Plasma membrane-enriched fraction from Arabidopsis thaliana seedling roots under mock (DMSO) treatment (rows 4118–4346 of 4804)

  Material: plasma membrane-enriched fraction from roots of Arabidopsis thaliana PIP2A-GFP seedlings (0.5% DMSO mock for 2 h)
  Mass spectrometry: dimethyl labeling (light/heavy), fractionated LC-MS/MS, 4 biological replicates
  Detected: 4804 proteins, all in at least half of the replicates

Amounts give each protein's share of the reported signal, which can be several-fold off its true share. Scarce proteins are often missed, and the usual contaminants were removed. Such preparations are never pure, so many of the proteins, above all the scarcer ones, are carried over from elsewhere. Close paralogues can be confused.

| id | protein id | protein name | abundance (ppm) | found in |
| --- | --- | --- | --- | --- |
| AT5G20580 | AT5G20580 | BEST Arabidopsis thaliana protein match is: FRIGIDA interacting protein 1 (TAIR:AT2G06005.1) | 1.3 | 2/4 |
| AT1G15280 | AT1G15280 | CASC3/Barentsz eIF4AIII binding | 1.3 | 3/4 |
| ESMD1 | Q9ZVF7 | Protein ESMERALDA 1 | 1.3 | 3/4 |
| At1g70730 | Q9SGC1 | Probable phosphoglucomutase, cytoplasmic 2 | 1.3 | 4/4 |
| ABCG22 | Q93YS4 | ABC transporter G family member 22 | 1.3 | 3/4 |
| At3g20890 | AT3G20890 | RNA-binding (RRM/RBD/RNP motifs) family protein | 1.3 | 4/4 |
| MEFG2/MEFG1 | F4IW10 | Elongation factor G-2, mitochondrial | 1.3 | 3/4 |
| BAM3 | O65440 | Leucine-rich repeat receptor-like serine/threonine-protein kinase BAM3 | 1.3 | 3/4 |
| At1g29030 | AT1G29030 | Apoptosis inhibitory protein 5 (API5) | 1.2 | 4/4 |
| EXPA1 | Q9C554 | Expansin-A1 | 1.2 | 2/4 |
| At5g38990 | Q9FID9 | Probable receptor-like protein kinase At5g38990 | 1.2 | 3/4 |
| CEP2 | Q9STL4 | KDEL-tailed cysteine endopeptidase CEP2 | 1.2 | 2/4 |
| RPS16-2 | Q9LTS6 | Small ribosomal subunit protein bS16m/bS16c | 1.2 | 4/4 |
| FAR4 | Q9LXN3 | Probable fatty acyl-CoA reductase 4 | 1.2 | 2/4 |
| At3g25120 | AT3G25120 | Mitochondrial import inner membrane translocase subunit Tim17/Tim22/Tim23 family protein | 1.2 | 4/4 |
| At5g25590 | AT5G25590 | Protein of unknown function (DUF630 and DUF632) | 1.2 | 3/4 |
| TIM | Q9SKP6 | Triosephosphate isomerase, chloroplastic | 1.2 | 4/4 |
| AT5G60170 | AT5G60170 | RNA binding (RRM/RBD/RNP motifs) family protein | 1.2 | 4/4 |
| SDC | Q9MA74 | Serine decarboxylase | 1.2 | 2/4 |
| BGLU26 | O64883 | Beta-glucosidase 26, peroxisomal | 1.2 | 3/4 |
| RH25 | Q94C75 | DEAD-box ATP-dependent RNA helicase 25 | 1.2 | 3/4 |
| At3g62310 | Q9LZQ9 | Probable pre-mRNA-splicing factor ATP-dependent RNA helicase DEAH2 | 1.2 | 3/4 |
| SFH5 | Q8GXC6 | Phosphatidylinositol/phosphatidylcholine transfer protein SFH5 | 1.2 | 4/4 |
| TBL12 | Q9FGE9 | Protein trichome birefringence-like 12 | 1.2 | 3/4 |
| PIE1 | Q7X9V2 | Protein PHOTOPERIOD-INDEPENDENT EARLY FLOWERING 1 | 1.2 | 4/4 |
| At2g18990 | O64628 | Thioredoxin domain-containing protein 9 homolog | 1.2 | 4/4 |
| MAP70.4/MAP70.1/MAP70.3 | Q9LQU7 | Microtubule-associated protein 70-4 | 1.2 | 3/4 |
| TS1 | Q9S7B5 | Threonine synthase 1, chloroplastic | 1.2 | 3/4 |
| At4g26450 | P0CB21 | Uncharacterized protein At4g26450 | 1.2 | 4/4 |
| AT5G04480.2 | AT5G04480.2 | UDP-Glycosyltransferase superfamily protein | 1.2 | 4/4 |
| AT5G12430.1 | AT5G12430.1 | Heat shock protein DnaJ with tetratricopeptide repeat | 1.2 | 3/4 |
| At3g29170 | AT3G29170 | Eukaryotic protein of unknown function (DUF872) | 1.2 | 3/4 |
| CYP84A1 | Q42600 | Cytochrome P450 84A1 | 1.2 | 3/4 |
| REIL2 | Q9ZQ18 | Cytoplasmic 60S subunit biogenesis factor REI1 homolog 2 | 1.2 | 2/4 |
| DDB1B | O49552 | DNA damage-binding protein 1b | 1.2 | 4/4 |
| At4g23490 | AT4G23490 | Protein of unknown function (DUF604) | 1.2 | 4/4 |
| AT2G35810 | AT2G35810 | unknown protein | 1.2 | 3/4 |
| At1g18160 | AT1G18160 | Protein kinase superfamily protein | 1.2 | 4/4 |
| At4g27750 | AT4G27750 | binding | 1.2 | 3/4 |
| GGH2 | O65355 | Gamma-glutamyl hydrolase 2 | 1.2 | 4/4 |
| ABCG32 | O81016 | ABC transporter G family member 32 | 1.2 | 2/4 |
| At3g19300 | AT3G19300 | Protein kinase superfamily protein | 1.2 | 3/4 |
| At3g06310 | Q9SQT4 | NADH dehydrogenase [ubiquinone] 1 alpha subcomplex subunit 8-A | 1.2 | 4/4 |
| B''BETA/B''GAMMA | Q5QIT3 | Serine/threonine protein phosphatase 2A regulatory subunit B''beta | 1.2 | 4/4 |
| At1g26750 | AT1G26750 | unknown protein | 1.2 | 4/4 |
| At5g23110 | AT5G23110 | Zinc finger, C3HC4 type (RING finger) family protein | 1.2 | 3/4 |
| EDR4 | Q9FHK4 | Protein ENHANCED DISEASE RESISTANCE 4 | 1.2 | 3/4 |
| IMP1A | Q6NLT8 | Mitochondrial ATP-independent inner membrane protease subunit 1a | 1.2 | 4/4 |
| PER20 | Q9SLH7 | Peroxidase 20 | 1.2 | 3/4 |
| At3g53490 | AT3G53490 | unknown protein | 1.2 | 3/4 |
| At3g15090 | AT3G15090 | GroES-like zinc-binding alcohol dehydrogenase family protein | 1.2 | 2/4 |
| At3g09010 | AT3G09010 | Protein kinase superfamily protein | 1.2 | 3/4 |
| ML1 | Q8W4I9 | Protein MEI2-like 1 | 1.2 | 3/4 |
| At4g08300 | Q501F8 | WAT1-related protein At4g08300 | 1.2 | 2/4 |
| TON1A | Q9FQ25 | Protein TONNEAU 1a | 1.2 | 3/4 |
| PAH2 | Q9FMN2 | Phosphatidate phosphatase PAH2 | 1.2 | 3/4 |
| AT4G07990 | AT4G07990 | Chaperone DnaJ-domain superfamily protein | 1.2 | 4/4 |
| AT4G22690 | AT4G22690 | cytochrome P450, family 706, subfamily A, polypeptide 2 | 1.2 | 4/4 |
| VPS52 | Q94KD3 | Vacuolar protein sorting-associated protein 52 A | 1.2 | 3/4 |
| NET1A | Q9LUI2 | Protein NETWORKED 1A | 1.2 | 2/4 |
| At1g05910 | F4IAE9 | ATPase family AAA domain-containing protein At1g05910 | 1.2 | 3/4 |
| BRL2 | Q9ZPS9 | Serine/threonine-protein kinase BRI1-like 2 | 1.1 | 2/4 |
| AT5G02740 | AT5G02740 | Ribosomal protein S24e family protein | 1.1 | 4/4 |
| TOL3 | Q9LPL6 | TOM1-like protein 3 | 1.1 | 4/4 |
| At4g31460 | AT4G31460 | Ribosomal L28 family | 1.1 | 3/4 |
| PNSL5 | Q9ASS6 | Photosynthetic NDH subunit of lumenal location 5, chloroplastic | 1.1 | 2/4 |
| GSTU26 | Q9SHH8 | Glutathione S-transferase U26 | 1.1 | 3/4 |
| At3g61780 | AT3G61780 | embryo defective 1703 | 1.1 | 4/4 |
| CYP71B28 | Q9SAE3 | Cytochrome P450 71B28 | 1.1 | 4/4 |
| CRC | Q96318 | 12S seed storage protein CRC | 1.1 | 3/4 |
| At2g38580 | AT2G38580 | Mitochondrial ATP synthase D chain-related protein | 1.1 | 4/4 |
| At3g20940 | AT3G20940 | cytochrome P450, family 705, subfamily A, polypeptide 30 | 1.1 | 2/4 |
| At2g43110 | AT2G43110 | unknown protein | 1.1 | 4/4 |
| At1g11320 | AT1G11320 | unknown protein | 1.1 | 4/4 |
| SPP2 | Q9SJ66 | Probable sucrose-phosphatase 2 | 1.1 | 2/4 |
| LTPG6 | F4I082 | Non-specific lipid transfer protein GPI-anchored 6 | 1.1 | 2/4 |
| HDA15 | Q8GXJ1 | Histone deacetylase 15 | 1.1 | 3/4 |
| DTX19 | Q9LUH2 | Protein DETOXIFICATION 19 | 1.1 | 4/4 |
| CCR4-1/CCR4-2 | Q8W0Z9 | Carbon catabolite repressor protein 4 homolog 1 | 1.1 | 4/4 |
| BXL7 | Q9SGZ5 | Probable beta-D-xylosidase 7 | 1.1 | 2/4 |
| ARR10 | O49397 | Two-component response regulator ARR10 | 1.1 | 4/4 |
| LRX4/LRX3 | Q9LHF1 | Leucine-rich repeat extensin-like protein 4 | 1.1 | 2/4 |
| SDR1 | Q9M2E2 | (+)-neomenthol dehydrogenase | 1.1 | 2/4 |
| PGL2 | Q8LG70 | Probable 6-phosphogluconolactonase 2 | 1.1 | 2/4 |
| AT5G62400.1 | AT5G62400.1 | unknown protein | 1.1 | 3/4 |
| TPS5 | O23617 | Alpha,alpha-trehalose-phosphate synthase [UDP-forming] 5 | 1.1 | 4/4 |
| MIP2 | Q9FIN7 | MAG2-interacting protein 2 | 1.1 | 4/4 |
| AER | Q39172 | NADPH-dependent oxidoreductase 2-alkenal reductase | 1.1 | 3/4 |
| At5g50150 | AT5G50150 | Protein of Unknown Function (DUF239) | 1.1 | 2/4 |
| At5g48970 | Q9FI73 | Mitochondrial thiamine diphosphate carrier 2 | 1.1 | 3/4 |
| TPS6 | Q94AH8 | Alpha,alpha-trehalose-phosphate synthase [UDP-forming] 6 | 1.1 | 2/4 |
| SPS2 | Q9FY54 | Probable sucrose-phosphate synthase 2 | 1.1 | 4/4 |
| NCBP | Q9FK59 | Eukaryotic translation initiation factor NCBP | 1.1 | 2/4 |
| NAD-ME1 | Q9SIU0 | NAD-dependent malic enzyme 1, mitochondrial | 1.1 | 3/4 |
| At2g26680 | AT2G26680 | Expressed protein | 1.1 | 2/4 |
| CYP71B15 | Q9LW27 | Bifunctional dihydrocamalexate synthase/camalexin synthase | 1.1 | 3/4 |
| LFR | Q9LS90 | Armadillo repeat-containing protein LFR | 1.1 | 2/4 |
| MSI3 | O22469 | WD-40 repeat-containing protein MSI3 | 1.1 | 3/4 |
| AT1G80620.1 | AT1G80620.1 | S15/NS1, RNA-binding protein | 1.1 | 4/4 |
| At5g16450/At3g02770 | Q9FFE0 | Putative 4-hydroxy-4-methyl-2-oxoglutarate aldolase 2 | 1.1 | 2/4 |
| OPR2 | Q8GYB8 | 12-oxophytodienoate reductase 2 | 1.1 | 2/4 |
| SHM2 | Q94C74 | Serine hydroxymethyltransferase 2, mitochondrial | 1.1 | 2/4 |
| AT5G05670 | AT5G05670 | signal recognition particle binding | 1.1 | 2/4 |
| ECT1 | Q3MK94 | YTH domain-containing protein ECT1 | 1.1 | 3/4 |
| SOT16 | Q9C9D0 | Cytosolic sulfotransferase 16 | 1.1 | 2/4 |
| RGLG1 | Q9SS90 | E3 ubiquitin-protein ligase RGLG1 | 1.1 | 2/4 |
| DTX45 | Q9SVE7 | Protein DETOXIFICATION 45, chloroplastic | 1.1 | 4/4 |
| AT1G03290 | AT1G03290 | unknown protein | 1.1 | 2/4 |
| AT2S3/AT2S2 | P15459 | 2S seed storage protein 3 | 1 | 3/4 |
| GSA2/GSA1 | Q42522 | Glutamate-1-semialdehyde 2,1-aminomutase 2, chloroplastic | 1 | 2/4 |
| BAS1 | Q96291 | 2-Cys peroxiredoxin BAS1, chloroplastic | 1 | 3/4 |
| At4g15545 | Q93W28 | Uncharacterized protein At4g15545 | 1 | 3/4 |
| GLTP1 | O22797 | Glycolipid transfer protein 1 | 1 | 3/4 |
| SMG7 | A9QM73 | Nonsense-mediated mRNA decay factor SMG7 | 1 | 4/4 |
| LSM8 | Q8VYI0 | Sm-like protein LSM8 | 1 | 2/4 |
| DTX6 | Q8RWF5 | Protein DETOXIFICATION 6 | 1 | 2/4 |
| PMRT15 | Q8GWT4 | Protein arginine N-methyltransferase 1.5 | 1 | 3/4 |
| NAT4 | P93039 | Nucleobase-ascorbate transporter 4 | 1 | 2/4 |
| EIF4B3 | Q9SZP8 | Eukaryotic translation initiation factor 4B3 | 1 | 4/4 |
| CUL4 | Q8LGH4 | Cullin-4 | 1 | 2/4 |
| CSU1 | Q9SY88 | E3 ubiquitin-protein ligase CSU1 | 1 | 3/4 |
| At5g53770 | AT5G53770 | Nucleotidyltransferase family protein | 1 | 2/4 |
| HLP | Q93Z17 | Large ribosomal subunit protein uL14mz | 1 | 2/4 |
| RPS1 | Q93VC7 | Small ribosomal subunit protein bS1c | 1 | 3/4 |
| At2g41810 | AT2G41810 | Protein of unknown function, DUF642 | 0.99 | 3/4 |
| ENODL19 | Q9STZ8 | Early nodulin-like protein 19 | 0.99 | 2/4 |
| JAL3/JAL46 | F4HQX1 | Jacalin-related lectin 3 | 0.99 | 2/4 |
| PAT22 | Q9C533 | Probable protein S-acyltransferase 22 | 0.98 | 3/4 |
| At3g24530 | AT3G24530 | AAA-type ATPase family protein / ankyrin repeat family protein | 0.98 | 2/4 |
| At5g40100 | AT5G40100 | Disease resistance protein (TIR-NBS-LRR class) family | 0.98 | 3/4 |
| FIM5 | Q9FKI0 | Fimbrin-5 | 0.98 | 3/4 |
| ADT4/ADT5 | O22241 | Arogenate dehydratase 4, chloroplastic | 0.98 | 2/4 |
| RPS9M | Q8L6Z4 | Small ribosomal subunit protein uS9m | 0.98 | 3/4 |
| ALE2 | Q8RWW0 | Receptor-like serine/threonine-protein kinase ALE2 | 0.98 | 4/4 |
| SGT1B | Q9SUT5 | Protein SGT1 homolog B | 0.97 | 2/4 |
| AT4G02880 | AT4G02880 | unknown protein | 0.97 | 4/4 |
| At3g45830 | AT3G45830 | unknown protein | 0.97 | 4/4 |
| PME33 | Q9STY3 | Probable pectinesterase/pectinesterase inhibitor 33 | 0.96 | 2/4 |
| At5g05100 | AT5G05100 | Single-stranded nucleic acid binding R3H protein | 0.96 | 3/4 |
| RPS16-1 | O65686 | Small ribosomal subunit protein bS16cy | 0.95 | 2/4 |
| At4g37310 | AT4G37310 | cytochrome P450, family 81, subfamily H, polypeptide 1 | 0.95 | 2/4 |
| CYSTM12 | Q6NN03 | Protein CYSTEINE-RICH TRANSMEMBRANE MODULE 12 | 0.95 | 2/4 |
| AT1G24300 | AT1G24300 | GYF domain-containing protein | 0.95 | 3/4 |
| CPSF160 | Q9FGR0 | Cleavage and polyadenylation specificity factor subunit 1 | 0.95 | 3/4 |
| At1g67720 | C0LGI2 | Probable LRR receptor-like serine/threonine-protein kinase At1g67720 | 0.94 | 2/4 |
| UDP-GALT1/GONST5 | Q9C521 | UDP-galactose transporter 1 | 0.94 | 2/4 |
| RPT2 | Q682S0 | Root phototropism protein 2 | 0.94 | 2/4 |
| VAL1 | Q8W4L5 | B3 domain-containing transcription repressor VAL1 | 0.94 | 4/4 |
| GLIP6 | Q9C996 | GDSL esterase/lipase 6 | 0.94 | 3/4 |
| AT5G53440.1 | AT5G53440.1 | unknown protein | 0.94 | 4/4 |
| TOL1 | Q9LFL3 | TOM1-like protein 1 | 0.93 | 2/4 |
| ABCG16 | Q9M2V7 | ABC transporter G family member 16 | 0.93 | 4/4 |
| AMC9 | Q9FYE1 | Metacaspase-9 | 0.93 | 3/4 |
| AT5G19950 | AT5G19950 | Domain of unknown function (DUF1767) | 0.93 | 3/4 |
| GIP1L | A4FVR1 | GBF-interacting protein 1-like | 0.93 | 4/4 |
| PEX16 | Q8S8S1 | Peroxisome biogenesis protein 16 | 0.93 | 3/4 |
| MSL5 | Q9LH74 | Mechanosensitive ion channel protein 5 | 0.92 | 3/4 |
| AT3G05990.1 | AT3G05990.1 | Leucine-rich repeat (LRR) family protein | 0.92 | 2/4 |
| AT5G05180 | AT5G05180 | unknown protein | 0.92 | 2/4 |
| LARP1B | Q8RWR2 | La-related protein 1B | 0.92 | 4/4 |
| DAR1 | Q8W4F0 | Protein DA1-related 1 | 0.91 | 3/4 |
| At5g13560 | AT5G13560 | unknown protein | 0.91 | 4/4 |
| ALDH5F1 | Q9SAK4 | Succinate-semialdehyde dehydrogenase, mitochondrial | 0.9 | 4/4 |
| At1g07990 | AT1G07990 | SIT4 phosphatase-associated family protein | 0.9 | 2/4 |
| PUB13 | Q9SNC6 | U-box domain-containing protein 13 | 0.9 | 4/4 |
| PBL13 | F4JZW1 | Serine/threonine-protein kinase PBL13 | 0.9 | 2/4 |
| AT1G73460 | AT1G73460 | Protein kinase superfamily protein | 0.9 | 3/4 |
| At1g42960 | AT1G42960 | expressed protein localized to the inner membrane of the chloroplast. | 0.89 | 3/4 |
| IPMS1/IPMS2 | Q9LPR4 | 2-isopropylmalate synthase 1, chloroplastic | 0.89 | 3/4 |
| CHX18 | Q9FFR9 | Cation/H(+) antiporter 18 | 0.89 | 2/4 |
| At1g09310 | AT1G09310 | Protein of unknown function, DUF538 | 0.89 | 3/4 |
| AAE15 | Q8W471 | Long-chain-fatty-acid--[acyl-carrier-protein] ligase AEE15, chloroplastic | 0.89 | 4/4 |
| At4g01140 | AT4G01140 | Protein of unknown function (DUF1191) | 0.89 | 2/4 |
| At3g28510/At3g28580 | Q9LH84 | AAA-ATPase At3g28510 | 0.89 | 4/4 |
| ICR3 | Q9LSS5 | Interactor of constitutive active ROPs 3 | 0.89 | 4/4 |
| At5g08500 | AT5G08500 | Transmembrane CLPTM1 family protein | 0.89 | 3/4 |
| PVA43 | Q8LPQ7 | Vesicle-associated protein 4-3 | 0.88 | 4/4 |
| ARC6 | Q9FIG9 | Protein ACCUMULATION AND REPLICATION OF CHLOROPLASTS 6, chloroplastic | 0.88 | 4/4 |
| AT5G50310.1 | AT5G50310.1 | Galactose oxidase/kelch repeat superfamily protein | 0.88 | 2/4 |
| AT5G51150.1 | AT5G51150.1 | Mitochondrial import inner membrane translocase subunit Tim17/Tim22/Tim23 family protein | 0.87 | 2/4 |
| CSN3 | Q8W575 | COP9 signalosome complex subunit 3 | 0.87 | 4/4 |
| At5g12120 | AT5G12120 | Ubiquitin-associated/translation elongation factor EF1B protein | 0.87 | 4/4 |
| At2g48060/At2g48040/At2g48050 | F4IN58 | Piezo-type mechanosensitive ion channel homolog | 0.87 | 3/4 |
| FTIP3 | Q9M2R0 | FT-interacting protein 3 | 0.87 | 3/4 |
| AT3G09980.1 | AT3G09980.1 | Family of unknown function (DUF662) | 0.87 | 2/4 |
| At1g14010 | Q8GYG1 | Transmembrane emp24 domain-containing protein p24delta7 | 0.87 | 2/4 |
| At5g48800 | Q9FKB6 | BTB/POZ domain-containing protein At5g48800 | 0.86 | 2/4 |
| EPSIN1 | Q8VY07 | Clathrin interactor EPSIN 1 | 0.86 | 2/4 |
| SERK1 | Q94AG2 | Somatic embryogenesis receptor kinase 1 | 0.86 | 2/4 |
| At4g36610 | AT4G36610 | alpha/beta-Hydrolases superfamily protein | 0.86 | 2/4 |
| CID4 | Q94AM9 | Polyadenylate-binding protein-interacting protein 4 | 0.85 | 3/4 |
| PKL | Q9S775 | CHD3-type chromatin-remodeling factor PICKLE | 0.85 | 3/4 |
| HRD1B | Q6NPT7 | ERAD-associated E3 ubiquitin-protein ligase HRD1B | 0.85 | 2/4 |
| At3g05165 | Q94AF9 | Sugar transporter ERD6-like 11 | 0.84 | 3/4 |
| GORK | Q94A76 | Potassium channel GORK | 0.84 | 2/4 |
| APY7 | F4JSH1 | Probable apyrase 7 | 0.84 | 2/4 |
| 4CL1 | Q42524 | 4-coumarate--CoA ligase 1 | 0.83 | 2/4 |
| SWEETIE | F4HRS2 | Protein SWEETIE | 0.83 | 4/4 |
| At4g25940 | Q8VYT2 | Putative clathrin assembly protein At4g25940 | 0.83 | 4/4 |
| SOBER1 | Q84WK4 | Carboxylesterase SOBER1 | 0.83 | 3/4 |
| AT5G09890 | AT5G09890 | Protein kinase family protein | 0.82 | 4/4 |
| SSL6 | Q9SD05 | Protein STRICTOSIDINE SYNTHASE-LIKE 6 | 0.82 | 4/4 |
| SEH1 | Q93VR9 | Protein SEH1 | 0.82 | 2/4 |
| TUBA1 | P11139 | Tubulin alpha-1 chain | 0.82 | 2/4 |
| PEX10 | Q9SYU4 | Peroxisome biogenesis factor 10 | 0.82 | 2/4 |
| At1g29370 | AT1G29370 | Kinase-related protein of unknown function (DUF1296) | 0.81 | 3/4 |
| AT2G21190 | AT2G21190 | ER lumen protein retaining receptor family protein | 0.81 | 2/4 |
| PEX6 | Q8RY16 | Peroxisomal ATPase PEX6 | 0.81 | 4/4 |
| BIG4 | F4JN05 | Brefeldin A-inhibited guanine nucleotide-exchange protein 4 | 0.81 | 4/4 |
| AT1G10340 | AT1G10340 | Ankyrin repeat family protein | 0.8 | 3/4 |
| COV1 | F4IUE7 | Protein CONTINUOUS VASCULAR RING 1 | 0.8 | 2/4 |
| SMP2 | O23174 | Pre-mRNA-splicing factor SLU7-B | 0.79 | 3/4 |
| CENH3 | Q8RVQ9 | Histone H3-like centromeric protein CENH3 | 0.79 | 3/4 |
| At1g17220 | Q9SHI1 | Translation initiation factor IF-2, chloroplastic | 0.79 | 4/4 |
| ORP3C | Q93Y40 | Oxysterol-binding protein-related protein 3C | 0.79 | 3/4 |
| AT3G47210.1 | AT3G47210.1 | Plant protein of unknown function (DUF247) | 0.78 | 2/4 |
| CYP19-4 | Q8LDP4 | Peptidyl-prolyl cis-trans isomerase CYP19-4 | 0.78 | 2/4 |
| At4g28040 | Q9SUD5 | WAT1-related protein At4g28040 | 0.78 | 2/4 |
| AT5G17640.1 | AT5G17640.1 | Protein of unknown function (DUF1005) | 0.78 | 3/4 |
| KINUB | Q9LPC6 | Kinesin-like protein KIN-UB | 0.77 | 2/4 |
| At3g12590 | AT3G12590 | unknown protein | 0.77 | 4/4 |
| ENT3 | Q9M0Y3 | Equilibrative nucleotide transporter 3 | 0.77 | 2/4 |
| At4g31570 | AT4G31570 | Nucleoporin | 0.77 | 4/4 |
| PYRD | P32746 | Dihydroorotate dehydrogenase (quinone), mitochondrial | 0.77 | 3/4 |
| AT2G37690 | AT2G37690 | phosphoribosylaminoimidazole carboxylase, putative / AIR carboxylase, putative | 0.77 | 2/4 |
| At1g04990 | Q94AD9 | Zinc finger CCCH domain-containing protein 3 | 0.77 | 3/4 |
| NPG1 | Q8GZN1 | Protein NPG1 | 0.77 | 3/4 |
| HSK | Q8L7R2 | Homoserine kinase | 0.76 | 2/4 |
| BCHC2 | F4IG73 | BEACH domain-containing protein C2 | 0.76 | 4/4 |